Title: Slc39a6 Zinc transporter ZIP6 in Rattus norvegicus

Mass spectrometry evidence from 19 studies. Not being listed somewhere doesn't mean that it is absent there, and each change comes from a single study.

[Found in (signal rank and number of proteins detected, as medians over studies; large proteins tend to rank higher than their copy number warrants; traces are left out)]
lateral septum | #1200 of 3800 (1 study)
cultured neuronal cells | #2200 of 6300 (1 study)
cortical neurons | #2500 of 4700 (1 study)
hippocampus | #3400 of 8000 (3 studies, 2400 to 4900)
neurointermediate lobe of pituitary | #3600 of 7400 (2 studies, 2400 to 4900)
frontal cortex | #3400 of 5800 (2 studies, 3100 to 3700)
spinal cord | #3700 of 6000 (2 studies, 2500 to 4800)
bone marrow mesenchymal stromal cells | #4400 of 7300 (1 study)
INS-1E cells | #5200 of 10000 (1 study)

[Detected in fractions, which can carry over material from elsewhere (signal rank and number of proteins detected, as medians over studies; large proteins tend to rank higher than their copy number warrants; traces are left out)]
cortical neurons, cell surface | #110 of 830 (1 study)

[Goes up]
angiotumoroid (tumor cells plus microvascular fragments) vs tumor cell spheroid — angiotumoroids of primary rat breast tumor cells co-cultured with adipose-derived microvascular fragments in low-attachment culture vs spheroids of primary rat breast tumor cells grown in low-attachment culture — 2-fold (n=4)
Tbx18 transduction vs GFP transduction — neonatal rat ventricular myocytes in culture — 1.5-fold (n=5)

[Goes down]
1 day of differentiation vs undifferentiated myoblasts — membrane-enriched fraction of rat L6 myoblast cell line differentiated into myotubes — 1.3-fold (n=3)
3 days of differentiation vs undifferentiated myoblasts — membrane-enriched fraction of rat L6 myoblast cell line differentiated into myotubes — 2-fold (n=3)
7-day myotubes vs undifferentiated myoblasts — membrane-enriched fraction of rat L6 myoblast cell line differentiated into myotubes — 2.7-fold (n=3)

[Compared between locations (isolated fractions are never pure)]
membrane fraction vs total lysate — Rattus norvegicus INS-1E cells — 1.7-fold higher (n=3)
nucleus vs total lysate — Rattus norvegicus INS-1E cells — 1.5-fold higher (n=3)

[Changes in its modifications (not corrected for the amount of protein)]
S461 phosphorylation (Q4V887): aripiprazole vs untreated — differentiated rat L6 myotubes — 1.7-fold higher (n=4)